# Mfap4, Microfibril associated protein 4 in Rattus norvegicus

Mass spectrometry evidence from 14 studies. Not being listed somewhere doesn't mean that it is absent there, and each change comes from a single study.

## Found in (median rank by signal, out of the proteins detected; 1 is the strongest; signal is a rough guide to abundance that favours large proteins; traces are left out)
lung	rank 310 of 7600 (2 studies, 230 to 390)
ovary	rank 510 of 2400 (1 study)
heart	rank 1100 of 4400 (5 studies, 640 to 1300)
colon	rank 730 of 1800 (1 study)
cardiomyocyte-neuron co-culture	rank 1300 of 2500 (1 study)
bone marrow mesenchymal stromal cells	rank 2600 of 7300 (1 study)
testis	rank 2400 of 4400 (2 studies, 1200 to 3500)
neurointermediate lobe of pituitary	rank 4900 of 7400 (2 studies, 4400 to 5400)

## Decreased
hearts of young Sprague-Dawley rats, males and females pooled | doxorubicin vs saline | 1.6× (n=6)

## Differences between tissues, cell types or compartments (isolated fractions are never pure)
Rattus norvegicus | lung vs kidney | 16× higher (n=4)